Pseudomonas aeruginosa guaB Inosine-5'-monophosphate dehydrogenase [Q9HXM5]

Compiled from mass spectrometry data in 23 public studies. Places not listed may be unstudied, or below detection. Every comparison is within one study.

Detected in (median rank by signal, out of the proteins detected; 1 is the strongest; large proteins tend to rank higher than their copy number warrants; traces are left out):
cultured cells (Pseudomonas aeruginosa with Pseudomonas phage WCHPA-P1); rank 56 of 3400 (1 study)
cultured cells (Pseudomonas aeruginosa with Pseudomonas phage phiKZ); rank 120 of 3000 (2 studies, 91 to 140)
cultured cells; rank 110 of 2700 (16 studies, middle half 62 to 160)
pellicle biofilm; rank 100 of 1800 (1 study)
intracellular in epithelial cells (Pseudomonas aeruginosa with Homo sapiens); rank 190 of 4200 (1 study)

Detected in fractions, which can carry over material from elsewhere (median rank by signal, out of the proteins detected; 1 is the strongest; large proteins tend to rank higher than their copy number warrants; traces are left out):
cultured cells, extracellular vesicles; rank 73 of 1500 (2 studies, 54 to 92)
cultured cells, soluble fraction; rank 130 of 2200 (1 study)
cultured cells, culture medium; rank 100 of 440 (1 study)
cultured cells, cell surface; rank 220 of 930 (1 study)